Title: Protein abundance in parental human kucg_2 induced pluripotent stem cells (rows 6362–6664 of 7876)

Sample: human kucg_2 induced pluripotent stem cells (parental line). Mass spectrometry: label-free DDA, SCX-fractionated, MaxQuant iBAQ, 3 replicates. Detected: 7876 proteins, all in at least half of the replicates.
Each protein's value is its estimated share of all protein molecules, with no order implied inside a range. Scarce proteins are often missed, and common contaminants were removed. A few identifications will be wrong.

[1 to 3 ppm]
* ABCD4
* ABL2
* ACSL1
* ACTR3B
* AFTPH
* AKR1C1/AKR1C3/AKR1C2
* ALDH1A2
* ALG13
* ALS2
* AMN1
* AMZ2
* ANKRD13C
* AP1AR
* ARB2A
* ARNT
* ARSB
* ARSL
* ARV1
* ASB3
* ASPM
* ATRN
* AXL
* B3GNT2
* BCL9L
* BICRA
* BNC2
* BORCS6
* BRMS1L
* BTBD10
* C2CD4C
* CACNA2D2
* CACTIN
* CANT1
* CAPN7
* CASP10
* CCDC82
* CCNQ
* CCNYL1
* CDC45
* CDIN1
* CDK13
* CDK5RAP2
* CENPE
* CENPT
* CEP164
* CEP76
* CEP97
* CHST13
* CIAO3
* CIZ1
* CLEC16A
* CNOT4
* COL1A1
* COP1
* CPT1A
* CRELD1
* CRYZL1
* DAB1
* DCAF10
* DENND6A
* DGKZ
* DHRS13
* DHRS3
* DHRSX
* DIPK1B
* DNAJB9
* DPP8
* EDEM3
* EHD3
* ELL
* ELMO3
* EML2
* ENDOD1
* ENGASE
* ENPP5
* EPM2AIP1
* ERCC4
* EXTL3
* FAM131B
* FAM222B
* FAM3A
* FKBPL
* FN1
* FN3K
* FOXO4
* FOXP1
* FUT11
* GALC
* GORASP1
* GPATCH2L
* GPBP1
* GTF2H2
* GTSE1
* HDAC4
* HELB
* IBTK
* IFRD1
* INA
* INPP5F
* IQSEC2
* ITPR3
* ITPRIP
* KANSL2
* KAT5
* KBTBD4
* KCTD6
* KDM3A
* KDM4B
* KDM5A
* KDM6A
* KHK
* KIF3C
* KIF5A
* KIT
* KLHL11
* KLHL22
* LARP1B
* LIAS
* LIN9
* LONP2
* LRRC58
* LZTS1
* MAFG/MAFK
* MAML1
* MAN1A2
* MAOA
* MAP4K5
* MARK1
* MECP2
* MED8
* METTL9
* MGAT5
* MIEF1
* MLXIP
* MOCS3
* MSL1
* MTCL1
* MTERF1
* MTRR
* MUL1
* MUS81
* MUTYH
* NBAS
* NCOR2
* NEK1
* NET1
* NFKBIL1
* NISCH
* NKAP
* NKAPD1
* NPIPA7/NPIPA2/NPIPA8/…
* NPRL2
* NR2F2
* NSD2
* NUDT22
* OLFM2
* PAM
* PANK2
* PANK3
* PARS2
* PDCD7
* PDLIM3
* PEX13
* PEX26
* PEX6
* PHACTR4
* PHLPP1
* PI4KA
* PIBF1
* PIGG
* PIGO
* PIGX
* PKD2
* PLA2G4A
* PLEKHA1
* PLPP6
* PLPPR3
* PM20D2
* PMM1
* PMS2
* PNMA8A
* POLR2M
* POM121C
* PPL
* PPP1R12C
* PPP1R35
* PPP1R3D
* PPP1R9A
* PPP2R2B
* PPP2R3C
* PPT2
* PRDM10
* PRICKLE1
* PRKCA
* PRMT2
* PTAR1
* PTEN
* PVR
* PWWP3A
* R3HDM1
* RAB27A
* RAD51C
* RAP1GAP2
* RAPGEF6
* RASSF8
* RBCK1
* RFWD3
* RFXAP
* RIOK3
* RLF
* RNF122
* RPAP2
* RPTOR
* RUFY3
* RUNX1
* RUSF1
* RXRA/RXRG
* SBF1
* SENP1
* SFMBT2
* SH2D5
* SHKBP1
* SHROOM3
* SIGIRR
* SIPA1L1
* SLC20A1
* SLC25A10
* SLC35A2
* SMCR8
* SMYD4
* SNAP47
* SNX24
* SPG11
* SPICE1
* SPIN2B/SPIN2A
* SPRING1
* SPRYD7
* SSX2IP
* ST7
* STARD3
* STEAP2
* STK33
* STK38
* SUPT20H
* SUV39H1
* SYNE1
* TAF1C
* TAGLN3
* TAX1BP1
* TBC1D22B
* TBCCD1
* TBL1X/TBL1Y
* TCEAL1
* TCEANC2
* TDG
* TIAM1
* TIMP3
* TMEM120B
* TMEM131
* TMEM231
* TMEM41A
* TMEM87B
* TMLHE
* TPST1
* TRAF3
* TRAF6
* TRAPPC10
* TRPC4AP
* TSC1
* TSEN2
* TSPAN15
* TTF1
* TUBB1
* UBXN2B
* UGGT2
* UNK
* UPF3A
* USP16
* USP25
* USP33
* USP34
* VCAN
* VGLL4
* VLDLR
* VTI1A
* WASH3P/WASH2P/WASH6P/…
* WDR19
* WDR76
* WDR83
* ZBED1
* ZBTB44
* ZCCHC7
* ZFAND2B
* ZFP64
* ZFYVE19
* ZNF124
* ZNF131
* ZNF318
* ZNF592
* ZNF669
* ZNF701
* ZNF784
* ZNF845